== Protein Dr1 (Dr1) in Rattus norvegicus ==

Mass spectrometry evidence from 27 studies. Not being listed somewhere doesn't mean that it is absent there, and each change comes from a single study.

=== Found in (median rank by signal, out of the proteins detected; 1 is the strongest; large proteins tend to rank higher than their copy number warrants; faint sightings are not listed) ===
testis [no. 760 of 3000 (4 studies, 470 to 1200)]
PC12 cells [no. 1100 of 3900 (1 study)]
lung [no. 1600 of 7600 (2 studies)]
INS-1E cells [no. 2300 of 10000 (1 study)]
spleen [no. 1500 of 2600 (1 study)]
liver [no. 1800 of 3500 (2 studies, 1600 to 2100)]
atrial cardiomyocytes [no. 2100 of 4400 (1 study)]
ovary [no. 1500 of 2400 (1 study)]
cardiomyocytes [no. 2000 of 4000 (1 study)]
trigeminal ganglion [no. 2200 of 4800 (1 study)]
kidney [no. 2600 of 6500 (2 studies, 2600 to 2700)]
heart [no. 2400 of 4400 (3 studies, 1300 to 3100)]
INS-1 cells [no. 2600 of 4600 (1 study)]
spermatids [no. 2500 of 4200 (1 study)]
astrocytes [no. 2400 of 3700 (1 study)]
spermatocytes [no. 2800 of 4300 (1 study)]
bone marrow mesenchymal stromal cells [no. 3600 of 7300 (1 study)]
hippocampus [no. 3600 of 6800 (4 studies, 2200 to 6100)]
cortical neurons [no. 3200 of 4700 (1 study)]
NR8383 cells [no. 3900 of 6000 (1 study)]

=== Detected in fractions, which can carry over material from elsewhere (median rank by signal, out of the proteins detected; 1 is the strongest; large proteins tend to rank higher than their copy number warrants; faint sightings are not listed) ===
INS-1E cells, cytoplasm [no. 1500 of 6800 (1 study)]

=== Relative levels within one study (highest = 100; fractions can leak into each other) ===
testis 100, spleen 32, lung 16, kidney 10, down to liver 6
testis 100, lung 21, skeletal muscle 18, kidney 11
fractions of INS-1E cells: cytoplasm 100, whole 53, nucleus 19, membranes 17

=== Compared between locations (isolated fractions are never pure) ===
Rattus norvegicus INS-1E cells; membrane fraction vs total lysate: 3.7× lower (n=3)
Rattus norvegicus INS-1E cells; nucleus vs total lysate: 2.8× lower (n=3)
Rattus norvegicus; lung vs kidney: 1.7× higher (n=4)
Rattus norvegicus; leg muscle vs kidney: 1.8× higher (n=4)
Rattus norvegicus; testis vs kidney: 9.1× higher (n=4)